**PROX1 chromatin immunoprecipitation with benzonase versus IgG control in mouse liver at ZT7**

Mouse livers collected at ZT7 were crosslinked with formaldehyde, and chromatin was immunoprecipitated with an anti-PROX1 antibody or control IgG after benzonase digestion of DNA and RNA. Benzonase removes interactions that are bridged by nucleic acids, so proteins remaining enriched are more likely to contact PROX1 directly. PROX1 is a homeodomain transcription factor that regulates hepatocyte metabolism and was shown here to bind BMAL1.

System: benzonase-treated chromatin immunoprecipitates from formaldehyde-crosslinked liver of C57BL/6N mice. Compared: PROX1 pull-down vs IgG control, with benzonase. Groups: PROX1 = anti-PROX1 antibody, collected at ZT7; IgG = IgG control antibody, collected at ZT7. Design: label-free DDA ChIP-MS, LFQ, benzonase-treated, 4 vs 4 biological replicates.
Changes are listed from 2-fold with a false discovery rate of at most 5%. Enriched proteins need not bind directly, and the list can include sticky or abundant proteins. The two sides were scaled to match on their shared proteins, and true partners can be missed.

Of 2916 proteins tested, 54 were enriched.

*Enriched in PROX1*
Prox1 (Prospero homeobox protein 1): 18×, 4/4 agree; Erbin (Erbin): 8.7×, 4/4 agree; Ppcs (Phosphopantothenate--cysteine ligase): 5×, 2/2 agree; Ndufs6 (NADH dehydrogenase [ubiquinone] iron-sulfur protein 6, mitochondrial): 4.8×, 3/3 agree; Osgep (tRNA N6-adenosine threonylcarbamoyltransferase): 4.8×, 3/3 agree; S100a6 (Protein S100-A6): 3.6×, 3/3 agree; Isoc2a (Isochorismatase domain-containing protein 2A): 3.3×, 4/4 agree; Cavin2 (Caveolae-associated protein 2): 3.1×, 4/4 agree; Mpc2 (Mitochondrial pyruvate carrier 2): 2.8×, 3/3 agree; Prkag1 (5'-AMP-activated protein kinase subunit gamma-1): 2.4×, 4/4 agree; Arl1 (ADP-ribosylation factor-like protein 1): 2.4×, 4/4 agree; Aqp1 (Aquaporin-1): 2.4×, 4/4 agree.
Hspa12b (Heat shock 70 kDa protein 12B): 2.4×, 4/4 agree; Zc3hc1 (Zinc finger C3HC-type protein 1): 2.3×, 3/3 agree; Phyhd1 (Phytanoyl-CoA dioxygenase domain-containing protein 1): 2.3×, 4/4 agree; Kpna2 (Importin subunit alpha-1): 2.2×, 4/4 agree; Ykt6 (Synaptobrevin homolog YKT6): 2.2×, 4/4 agree; Sdsl (Serine dehydratase-like): 2.1×, 4/4 agree; Nmnat1 (Nicotinamide/nicotinic acid mononucleotide adenylyltransferase 1): 2.1×, 4/4 agree; Elp1 (Elongator complex protein 1): 2.1×, 4/4 agree; Mix23 (Protein MIX23): 2×, 3/3 agree; Znfx1 (NFX1-type zinc finger-containing protein 1): 2×, 4/4 agree; Auh (Methylglutaconyl-CoA hydratase, mitochondrial): 2×, 2/2 agree.

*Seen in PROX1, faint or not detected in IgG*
Ints8 (Integrator complex subunit 8): 4/4 replicates; L3hypdh (Trans-L-3-hydroxyproline dehydratase): 4/4 replicates; Casp3 (Caspase-3): 4/4 replicates; Mtap (S-methyl-5'-thioadenosine phosphorylase): 4/4 replicates; Dcaf7 (DDB1- and CUL4-associated factor 7): 4/4 replicates; RtcA (RNA 3'-terminal phosphate cyclase): 4/4 replicates; Pcdh1 (Protocadherin 1): 4/4 replicates; Zcchc8 (Zinc finger CCHC domain-containing protein 8): 4/4 replicates; Hsd17b7 (3-keto-steroid reductase/17-beta-hydroxysteroid dehydrogenase 7): 4/4 replicates; Atad2 (ATPase family AAA domain-containing protein 2): 4/4 replicates; Ubap2 (Ubiquitin-associated protein 2): 4/4 replicates; Carm1 (Histone-arginine methyltransferase CARM1): 4/4 replicates; Rpusd3 (Mitochondrial mRNA pseudouridine synthase Rpusd3): 4/4 replicates; Sdf2l1 (Stromal cell-derived factor 2-like protein 1): 4/4 replicates; Arrb2 (Beta-arrestin-2): 4/4 replicates; Atp6v1h (V-type proton ATPase subunit H): 4/4 replicates; Sephs1 (Selenide, water dikinase 1): 4/4 replicates; Them4 (Acyl-coenzyme A thioesterase THEM4): 4/4 replicates; Xpnpep3 (Xaa-Pro aminopeptidase 3): 4/4 replicates; Zfx (Zinc finger X-chromosomal protein): 4/4 replicates; Rassf8 (Ras association domain-containing protein 8): 4/4 replicates; Dennd5b (DENN domain-containing protein 5B): 4/4 replicates; Actr1b (Beta-centractin): 4/4 replicates; Cdc42ep4 (Cdc42 effector protein 4): 4/4 replicates; Rtf1 (RNA polymerase-associated protein RTF1 homolog): 4/4 replicates; Shroom1 (Protein Shroom1): 4/4 replicates.
Peak1 (Inactive tyrosine-protein kinase PEAK1): 4/4 replicates; Cpeb4 (Cytoplasmic polyadenylation element-binding protein 4): 4/4 replicates; Ppie (Peptidyl-prolyl cis-trans isomerase E): 4/4 replicates; Rps6kb2 (Ribosomal protein S6 kinase beta-2): 4/4 replicates; Bmal1 (Basic helix-loop-helix ARNT-like protein 1): 4/4 replicates.

PROX1 is the most enriched protein. The remaining enriched set is small and mixed, including mitochondrial and cytoplasmic enzymes along with a few nuclear proteins such as the integrator subunit INTS8, the arginine methyltransferase CARM1 and ATAD2. The mixed set likely reflects background from a crude, nuclease-digested extract.